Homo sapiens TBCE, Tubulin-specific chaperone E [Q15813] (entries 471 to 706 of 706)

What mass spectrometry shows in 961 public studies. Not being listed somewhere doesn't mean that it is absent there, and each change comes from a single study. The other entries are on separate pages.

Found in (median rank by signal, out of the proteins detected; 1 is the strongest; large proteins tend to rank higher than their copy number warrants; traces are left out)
- PEER cells	no. 2100 of 3400 (1 study)
- A673 cells	no. 2800 of 5900 (2 studies, 2700 to 2900)
- HGEK-16 gingival keratinocytes (Homo sapiens with Aggregatibacter aphrophilus with Aggregatibacter actinomycetemcomitans)	no. 2100 of 3300 (1 study)
- dorsolateral prefrontal cortex	no. 2000 of 2800 (1 study)
- peripheral blood mononuclear cells	no. 2900 of 6300 (3 studies, 2500 to 4000)
- MOLT-16 cells	no. 2100 of 3400 (1 study)
- DKFZ-BT40 cells	no. 2800 of 5600 (1 study)
- Calu-3 cells	no. 3200 of 7400 (2 studies, 2900 to 3500)
- colorectal tumor	no. 3300 of 8000 (2 studies, 2600 to 4000)
- ovarian tumor	no. 3200 of 7300 (3 studies, 3000 to 3800)
- bronchial epithelial cells	no. 2700 of 5500 (1 study)
- blood outgrowth endothelial cells	no. 3400 of 8300 (1 study)
- liver endothelial cells	no. 3400 of 8400 (1 study)
- brown adipocytes	no. 2100 of 3100 (1 study)
- P12-ICHIKAWA cells	no. 2100 of 3300 (1 study)
- SUP-T1 cells	no. 2100 of 3100 (1 study)
- hESC-derived organoids	no. 3200 of 7200 (1 study)
- NLF cells	no. 2200 of 3600 (1 study)
- CCRF-CEM cells	no. 2300 of 3600 (1 study)
- ERα-CALUX cells	no. 2600 of 4700 (1 study)
- keratinocytes	no. 2400 of 4200 (5 studies, 1700 to 2500)
- lung microvascular endothelial cells	no. 2600 of 4600 (1 study)
- HGEK-16 gingival keratinocytes (Homo sapiens with Aggregatibacter actinomycetemcomitans)	no. 2200 of 3300 (1 study)
- hippocampal graft (Homo sapiens with Mus musculus)	no. 3300 of 7600 (1 study)
- hematopoietic stem cells	no. 2200 of 3500 (1 study)
- Hs 578T cells	no. 2800 of 5600 (2 studies, 1900 to 3800)
- mature monocyte-derived dendritic cells (Homo sapiens with human herpesvirus 2)	no. 2300 of 3800 (1 study)
- brainstem organoids	no. 2100 of 3000 (1 study)
- HFF-1 cells (Homo sapiens with Human betaherpesvirus 5)	no. 2700 of 5100 (1 study)
- SW48 cells	no. 2200 of 3400 (1 study)
- iPSC-derived microglia	no. 3100 of 6700 (2 studies, 2600 to 3700)
- liver	no. 2900 of 5600 (7 studies, 1800 to 4500)
- peripheral blood leukemia cells	no. 2900 of 5600 (3 studies, 2600 to 3100)
- HSMM-C3 cells	no. 2500 of 4100 (1 study)
- brain	no. 2700 of 5100 (3 studies, 2500 to 3300)
- neurons	no. 2900 of 5800 (1 study)
- HMEC-1 cells	no. 2200 of 3300 (1 study)
- bronchial epithelial cells (Homo sapiens with Severe acute respiratory syndrome-related coronavirus)	no. 2800 of 5400 (1 study)
- choroid plexus organoids	no. 3100 of 6300 (1 study)
- medulloblastoma tumor	no. 3500 of 8300 (1 study)
- monocyte-derived macrophages	no. 2900 of 5800 (5 studies, 2200 to 3300)
- HEK293A cells	no. 2600 of 4400 (1 study)
- breast tumor	no. 3200 of 6700 (1 study)
- right atrium	no. 2800 of 5200 (2 studies, 2400 to 3300)
- left ventricle	no. 3100 of 6200 (3 studies, 2500 to 3400)
- coronary artery endothelial cells	no. 2700 of 4800 (2 studies)
- pelvis bone marrow	no. 2900 of 5500 (1 study)
- skin	no. 2600 of 4500 (2 studies, 1900 to 3400)
- CD8+ CAR-T cells	no. 3100 of 6400 (1 study)
- hippocampus	no. 2600 of 4200 (3 studies, 1700 to 2900)
- KM12SM cells	no. 3300 of 6700 (1 study)
- AML blasts	no. 3000 of 5800 (2 studies, 2800 to 3200)
- iPSC-derived cardioids	no. 2700 of 4600 (1 study)
- iPSC-derived midbrain dopaminergic neurons	no. 3300 of 6800 (2 studies, 3200 to 3300)
- HGEK-16 gingival keratinocytes (Homo sapiens with Aggregatibacter aphrophilus)	no. 2300 of 3300 (1 study)
- IGROV1 cells	no. 2900 of 5200 (1 study)
- 143B cells	no. 2700 of 4500 (1 study)
- dermal fibroblasts	no. 3100 of 5800 (6 studies, 1800 to 4000)
- pelvis	no. 3000 of 5400 (1 study)
- patient-derived glioblastoma cells	no. 2600 of 4100 (1 study)
- MFM223 and MDA-MB-231 cells	no. 3400 of 6900 (1 study)
- SEM cells	no. 3700 of 8100 (1 study)
- hepatic stellate cells	no. 3300 of 6400 (1 study)
- IMR-90 cells	no. 3600 of 7500 (1 study)
- oral squamous cell carcinoma	no. 2800 of 4600 (1 study)
- pancreatic islets	no. 3100 of 5800 (2 studies, 2500 to 3700)
- perirhinal cortex	no. 2900 of 4900 (1 study)
- peripheral blood AML blasts	no. 3100 of 5500 (1 study)
- Burkitt lymphoma tumor	no. 2900 of 4900 (1 study)
- AGS cells	no. 3000 of 5300 (3 studies)
- CA1 region of hippocampus	no. 3000 of 5300 (1 study)
- LX-2 cells	no. 3600 of 7300 (2 studies, 3500 to 3700)
- liver sinusoidal endothelial cells	no. 3500 of 6800 (1 study)
- colon goblet cells	no. 3400 of 6800 (1 study)
- nasal mucosa	no. 2600 of 4000 (1 study)
- colon mucosa	no. 3000 of 4900 (1 study)
- endothelial colony forming cells	no. 3800 of 8300 (1 study)
- SW480 and SW620 cells	no. 2600 of 3700 (1 study)
- neutrophils	no. 3000 of 5000 (1 study)
- cardiac fibroblasts	no. 2700 of 3900 (1 study)
- cultured adipocytes	no. 3300 of 6000 (1 study)
- exocrine pancreas	no. 3500 of 6700 (1 study)
- limbal epithelial stem cells	no. 2700 of 4100 (1 study)
- MEG-01 cells	no. 3700 of 7300 (2 studies, 3000 to 4300)
- KM12C cells	no. 3500 of 6800 (1 study)
- KYSE-270 cells	no. 3900 of 8300 (1 study)
- entorhinal cortex	no. 3000 of 4800 (1 study)
- AMO-1 cells	no. 3200 of 5300 (1 study)
- skeletal muscle	no. 2800 of 4200 (3 studies, 2100 to 2900)
- left atrium	no. 3200 of 5300 (1 study)
- Capan-2 cells	no. 3100 of 4900 (1 study)
- head and neck squamous cell carcinoma tumor	no. 4300 of 9200 (1 study)
- EA.hy926 cells	no. 3900 of 7900 (2 studies, 2300 to 5600)
- temporal artery	no. 2900 of 4200 (1 study)
- HBEC3-KT cells	no. 3000 of 4600 (1 study)
- astrocytes	no. 3100 of 4800 (2 studies, 2500 to 3700)
- proximal tubular epithelial cells	no. 3600 of 6400 (1 study)
- prostate cancer organoids	no. 3800 of 7100 (1 study)
- HPAF-II cells	no. 3100 of 4900 (1 study)
- pancreas	no. 3600 of 6200 (3 studies, 2100 to 3900)
- interventricular septum	no. 3300 of 5400 (1 study)
- colon cancer cells	no. 3600 of 6100 (1 study)
- articular chondrocytes	no. 3900 of 7200 (1 study)
- liver metastasis	no. 3900 of 7000 (1 study)
- myocardium	no. 3600 of 6000 (1 study)
- transplanted colon organoids	no. 3800 of 6700 (1 study)
- jejunal enteroids	no. 3800 of 6700 (1 study)
- SU.86.86 cells	no. 4200 of 7900 (1 study)
- vertebra	no. 3700 of 5700 (1 study)
- aortic smooth muscle cells	no. 3600 of 5300 (1 study)
- NCI-H292 cells	no. 3800 of 6000 (1 study)
- exocrine pancreas parenchyma	no. 3800 of 5900 (1 study)
- HCT-15 cells	no. 3800 of 5900 (2 studies, 3700 to 4000)
- OE33 cells	no. 3700 of 5500 (1 study)
- astrocytes (Homo sapiens with Severe acute respiratory syndrome coronavirus 2)	no. 3700 of 5600 (1 study)
- induced hepatocytes	no. 3800 of 5900 (1 study)
- astrocytes (Homo sapiens with Human immunodeficiency virus 1 with Severe acute respiratory syndrome coronavirus 2)	no. 3800 of 5600 (1 study)
- EBC-1 cells	no. 4300 of 7100 (1 study)
- vertebra bone marrow	no. 3800 of 5400 (1 study)
- breast	no. 4200 of 6600 (2 studies, 3600 to 4800)
- intestinal organoid monolayers (Homo sapiens with microbial community)	no. 4100 of 6300 (1 study)
- valve interstitial cells	no. 4500 of 7600 (1 study)
- LS174T cells	no. 4000 of 6000 (1 study)
- pancreatic neuroendocrine neoplasm	no. 4500 of 7000 (1 study)

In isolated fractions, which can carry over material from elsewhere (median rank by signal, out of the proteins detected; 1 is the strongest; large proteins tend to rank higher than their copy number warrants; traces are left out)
- iPSC-derived motor neurons, synaptosomes	no. 460 of 3300 (1 study)
- HEK293 cells, soluble fraction	no. 610 of 4300 (1 study)
- fibroblasts, cytosol (Homo sapiens with Murine respirovirus)	no. 730 of 5900 (1 study)
- fibroblasts, cytosol	no. 740 of 6100 (1 study)
- Expi293F cells, extracellular vesicles	no. 520 of 2900 (1 study)
- HEK293 cells, cytosol	no. 610 of 3500 (1 study)
- AC16 cells, extracellular vesicles	no. 570 of 2000 (1 study)
- naive pluripotent stem cells, chromatin	no. 960 of 5600 (1 study)
- K562 cells, NP-40-soluble fraction	no. 960 of 5400 (1 study)
- HEK293F cells, cytosol	no. 760 of 2900 (1 study)
- iPSC-derived cortical neurons, insoluble fraction	no. 820 of 3200 (1 study)
- HEK293F cells, cytoplasm	no. 1100 of 5700 (1 study)
- Jurkat cells, extracellular vesicles	no. 1200 of 4600 (1 study)
- K562 cells, lysosomal insoluble fraction	no. 1100 of 3600 (1 study)
- HCT116 cells, nucleus	no. 1200 of 4700 (1 study)
- LAPC-4 cells, extracellular vesicles	no. 1500 of 5600 (1 study)
- IMR-90 cells, insoluble fraction	no. 2200 of 7300 (1 study)

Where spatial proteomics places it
- cytosol	U2OS cells, Flp-In 293 cells, HEK293 cells, SGBS preadipocytes, iNeurons, iPSC-CMs, CFBE41o- cells, A549 cells

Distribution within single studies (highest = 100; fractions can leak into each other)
- MDA-MB-157 cells 100, T47D cells 94, SUM149PT cells 83, BT-20 cells 67, down to CAL-51 cells 57
- HCC1599 cells 100, MDA-MB-453 cells 81, HCC2157 cells 74, HCC1937 cells 68, down to SUM185PE cells 44
- induced pluripotent stem cells 100, cortical neurons 50, neural progenitor cells 35
- induced pluripotent stem cells 100, HT-29 cells 74, RKO cells 44
- SKM-1 cells 100, UT-7 cells 95, SET-2 cells 81, OCI-AML2 cells 74, down to PL-21 cells 28
- A375 cells 100, SK-MEL-1 cells 70, SH-4 cells 69, SK-MEL-3 cells 51, down to G-361 cells 36
- TT cells 100, COR-L24 cells 68, SU.86.86 cells 18, KYSE-270 cells 18
- SK-N-AS cells 100, HEK293T cells 99, Jurkat cells 77, CAL-33 cells 46
- pelvis 100, vertebra 69, skull 49
- HEK293T cells 100, RPE1 cells 61, U2OS cells 60, HCT116 cells 39
- PLC/PRF/5 cells 100, HLF cells 49, PH5CH hepatocytes 48, Hep3B cells 45, down to SNU-387 cells 18
- SK-MEL-2 cells 100, K562 cells 80, Jurkat cells 79, MCF7 cells 73, down to NCI-H1975 cells 48
- PANC-1 cells 100, AsPC-1 cells 55, MIA PaCa-2 cells 53, Panc 10.05 cells 44, down to SW1990 cells 27
- Jurkat cells 100, K562 cells 93, HEK293 cells 91, A549 cells 72, down to MCF7 cells 20
- PLC/PRF/5 cells 100, HLF cells 49, PH5CH cells 48, HuH-1 cells 45, down to SNU-387 cells 17
- JHOC-5 cells 100, A2780 cells 54, NIH:OVCAR-3 cells 53, KURAMOCHI cells 52, down to IGROV1 cells 25
- fractions of neural stem cells: cytosol 100, whole 88, nucleus 34

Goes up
- PeS-9 (4 µM, 48 h) vs DMSO vehicle — human 22Rv1 prostate cancer cells — quantified only in PeS-9 48 h (n=3)
- 22Rv1 prostate cancer cells vs benign RWPE-1 cells, both in MEM — human 22Rv1 prostate cancer cells vs human RWPE-1 benign prostate epithelial cells — 1.8-fold (n=3)
- doxycycline-induced EWSR1-FLI1 knockdown vs untreated — human A673 Ewing sarcoma cells with doxycycline-inducible EWSR1-FLI1 shRNA — 1.5-fold (n=3)
- EBV infection (2 days) vs uninfected — primary B cells isolated from human peripheral blood and cultured — 1.4-fold (n=3)
- EBV infection (4 days) vs uninfected — primary B cells isolated from human peripheral blood and cultured — 2.4-fold (n=3)
- EBV infection (7 days) vs uninfected — primary B cells isolated from human peripheral blood and cultured — 2.6-fold (n=3)
- EBV infection (14 days) vs uninfected — primary B cells isolated from human peripheral blood and cultured — 2.5-fold (n=3)
- EBV infection (28 days) vs uninfected — primary B cells isolated from human peripheral blood and cultured — 2.3-fold (n=3)
- triple-negative breast tumor vs matched adjacent non-tumor tissue — surgically resected breast tissue from patients with triple-negative breast cancer — 1.5-fold (n=9)
- SARS-CoV-2 infection (24 h) vs mock — human Calu-3 cells — 1.4-fold (n=3)
- day 25 vs day 0 of differentiation — human cerebral organoids derived from stem cells — 1.4-fold (n=4)
- heat shock vs control — crude chromatin fraction of human HEK293 cells — 3.7-fold (n=3)
- heat shock followed by recovery vs control — crude chromatin fraction of human HEK293 cells — 2.9-fold (n=3)
- HNF4A DNA-binding domain deletion vs wild type, at day 16 — immature hepatocytes (day 16 of differentiation) derived from human embryonic stem cells — quantified only in Day 16 DBD mutant (n=4)
- JC polyomavirus infection (day 14) vs mock infection — small extracellular vesicles from the supernatant of human iPSC-derived astrocytes — 1.5-fold (n=4)
- JC polyomavirus infection (day 21) vs mock infection — small extracellular vesicles from the supernatant of human iPSC-derived astrocytes — 1.6-fold (n=4)
- JC polyomavirus infection (day 28) vs mock infection — small extracellular vesicles from the supernatant of human iPSC-derived astrocytes — 1.6-fold (n=4)
- ATP6V1E1 knockdown vs non-targeting control — lysosomes isolated by Lyso-IP from human K562 CRISPRi cells (total lysosomal extract) — 1.8-fold (n=3)
- hepatocellular carcinoma tumor vs adjacent non-tumor tissue — liver tissue from patients with hepatocellular carcinoma — 5.9-fold (n=124)
- hepatocellular carcinoma tumor vs matched adjacent non-tumor tissue — liver tissue of hepatocellular carcinoma patients — 3-fold (n=8)
- RMC-7977 (168 h) vs DMSO — human PANC-1 pancreatic cancer cells — 1.6-fold (n=3)
- signet ring carcinoma cells vs non-cancerous epithelial cells — laser-microdissected cells from formalin-fixed prostate tissue of a patient with signet ring cell carcinoma — 1.8-fold (n=3)
- leiomyosarcoma vs undifferentiated pleomorphic sarcoma — formalin-fixed paraffin-embedded soft tissue sarcoma tumours from patients — 1.7-fold (n=10)

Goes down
- thalidomide-degrader-resistant vs parental — human A1847 ovarian cancer cells — 2.8-fold (n=4)
- 30 days of differentiation vs undifferentiated stem cells — human neocortex-derived neuroepithelial stem cell cultures — 1.7-fold (n=3)
- 60 days of differentiation vs undifferentiated stem cells — human neocortex-derived neuroepithelial stem cell cultures — 2.1-fold (n=3)
- 90 days of differentiation vs undifferentiated stem cells — human neocortex-derived neuroepithelial stem cell cultures — 1.5-fold (n=3)
- 120 days of differentiation vs undifferentiated stem cells — human neocortex-derived neuroepithelial stem cell cultures — 2.2-fold (n=2)
- MRPS27 knockout vs wild type — human HEK293 cells — 1.8-fold (n=4)
- hypoxia (1% O2, 1 week) vs normoxia (21% O2) — human HEK293 wild-type cells — 1.7-fold (n=3)
- day 12 of hepatogenic differentiation vs day 0 undifferentiated — human induced pluripotent stem cells undergoing hepatogenic differentiation — 1.6-fold (n=4)
- day 20 of HC3X differentiation vs day 0 undifferentiated — human induced pluripotent stem cells undergoing hepatogenic differentiation — 1.7-fold (n=4)
- MG132 (from 2 h after infection) vs no MG132, in vaccinia virus infection at 12 h — human HFFF-TERT fibroblasts — 1.4-fold (n=3)
- day 7 vs day 0 of differentiation — human imBMEP-A immortalized bone marrow erythroid progenitor cells — 2.3-fold (n=8)
- induced hepatocytes vs iPSCs, both control — induced hepatocytes differentiated from human iPSCs in culture vs human induced pluripotent stem cells — 1.8-fold (n=5)
- day 7 of neuronal differentiation vs undifferentiated iPSCs — human KOLF2.1J iPSCs differentiated into neurons in culture — 1.6-fold (n=5)
- day 21 of neuronal differentiation vs undifferentiated iPSCs — human KOLF2.1J iPSCs differentiated into neurons in culture — 1.5-fold (n=5)
- day 28 of neuronal differentiation vs undifferentiated iPSCs — human KOLF2.1J iPSCs differentiated into neurons in culture — 1.6-fold (n=5)
- day 5 vs day 0 of doxycycline-induced NGN3 differentiation — human NGN3-inducible iPSC-derived neurons (NGN3m line) differentiated in culture — 1.5-fold (n=3)
- day 4 of differentiation vs day 0 iPSCs — human Ff-I01 iPSCs differentiated into hepatocyte-like cells in 2D culture — 1.3-fold (n=2)
- day 7 of differentiation vs day 0 iPSCs — human Ff-I01 iPSCs differentiated into hepatocyte-like cells in 2D culture — 2.3-fold (n=3)
- day 9 of differentiation vs day 0 iPSCs — human Ff-I01 iPSCs differentiated into hepatocyte-like cells in 2D culture — 2.1-fold (n=3)
- day 11 of differentiation vs day 0 iPSCs — human Ff-I01 iPSCs differentiated into hepatocyte-like cells in 2D culture — 2.7-fold (n=3); this study has 3 more such comparisons
- PMA vs untreated, in SNORD91A-inactivated cells — human K562 cells with SNORD91A gene inactivated — 1.6-fold (n=4)
- heat shock (2 h recovery) vs mock shock — NP-40-soluble proteins of human K562 cells — 1.3-fold (n=3)
- heat shock (3 h recovery) vs mock shock — NP-40-soluble proteins of human K562 cells — 1.4-fold (n=3)
- differentiation day 3 (72 h) vs proliferating myoblasts (day -1) — immortalized human KM155C25 skeletal muscle satellite cells — 1.4-fold (n=3)
- neural progenitor cells vs pluripotent stem cells — neural progenitor cells differentiated from human induced pluripotent stem cells vs human induced pluripotent stem cells — 2.8-fold (n=6)
- 500 nM brequinar (7 days) vs DMSO — human PaTu-8902 pancreatic cancer cells — 1.5-fold (n=3)
- retinoic acid in 10% FBS for 6 days vs undifferentiated — human SH-SY5Y neuroblastoma cells — 1.6-fold (n=3)
- retinoic acid then retinoic acid plus TPA in 10% FBS for 6 days vs undifferentiated — human SH-SY5Y neuroblastoma cells — 1.5-fold (n=3)
- PMA-differentiated M0 macrophages vs undifferentiated THP-1 monocytes — PMA-differentiated human THP-1 macrophages vs human THP-1 cells — 2-fold (n=3)
- temozolomide for 6 days vs untreated — human U251 glioblastoma cells under continuous temozolomide treatment — 3-fold (n=5)
- temozolomide for 10 days vs untreated — human U251 glioblastoma cells under continuous temozolomide treatment — 1.9-fold (n=5)
- H2O2 (60 min) vs untreated — chromatin fraction of human U2OS cells — quantified only in untreated (n=4)

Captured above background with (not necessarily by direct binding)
- wild-type SNX17 C-terminal peptide pull-down vs L470G mutant peptide pull-down — anti-streptavidin peptide pull-downs from human HEK293T cell lysate — quantified only in SNX17 wild-type (n=3)
- AIFM1-HA pull-down vs mock — anti-HA pull-downs from human HEK293T AIFM1 knockout cells — 3.2-fold (n=4)

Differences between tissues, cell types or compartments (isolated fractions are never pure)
- nucleus vs cytosol, resting cells — Homo sapiens CD4+ T cells — 3.2-fold lower (n=3)
- membrane/organelle fraction vs cytosol, resting cells — Homo sapiens CD4+ T cells — 3.1-fold lower (n=3)
- isolated cerebral vessels vs bulk cortical tissue — cortical brain tissue of healthy adult humans — 5-fold lower (n=4)
- nucleus vs cytoplasm in mock-infected cells — Homo sapiens cultured cells — 8.5-fold lower (n=4)
- embryonic stem cells vs foreskin fibroblasts — Homo sapiens — 2-fold higher (n=3)
- nuclear fraction vs cytoplasmic fraction — Homo sapiens HEK293F cells — 4.7-fold lower (n=4)
- microsomes vs cell lysate — human HEK293T cells expressing cleavable epitope-tagged SEC61b — 1.4-fold lower (n=3)
- hepatic stellate cells vs hepatocytes — Homo sapiens — quantified only in Stellate cells (n=3)
- HepG2 cells vs PH5CH hepatocytes — Homo sapiens — 1.7-fold lower (n=3)
- HT-29 cells vs iPSCs — Homo sapiens — 1.3-fold lower (n=3)
- Huh-7 Lunet hepatoma cells vs HEK293 cells — Homo sapiens — 1.6-fold lower (n=4)
- neurites vs somata, wild-type ZNF804A — Homo sapiens iPSC-derived cortical neurons — 2.5-fold higher (n=5)
- MCF-7 vs HEK293 cells — Homo sapiens — 3.3-fold lower (n=3)
- nucleus vs whole cell input — human neural stem cells — 2.4-fold lower (n=4)
- nucleus vs cytosol — human neural stem cells — 2.9-fold lower (n=4)
- RKO cells vs iPSCs — Homo sapiens — 2.3-fold lower (n=3)
- skull vs pelvis — Homo sapiens — 2.1-fold lower (n=15)

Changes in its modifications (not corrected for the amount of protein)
- K145 acetylation (Q15813): HDAC3 knockout with catalytically inactive HDAC3 vs wild type — human HAP1 cells — 1.4-fold higher (n=3)
- K60 ubiquitination (GlyGly-Lys) (Q15813): SARS-CoV-2 infection (24 h) vs mock — human A549-ACE2 cells — 2.1-fold higher (n=4)
- Y493 phosphorylation (Q15813): 10% serum (10 min) vs untreated — human ML-1 cells — 2.5-fold higher (n=4)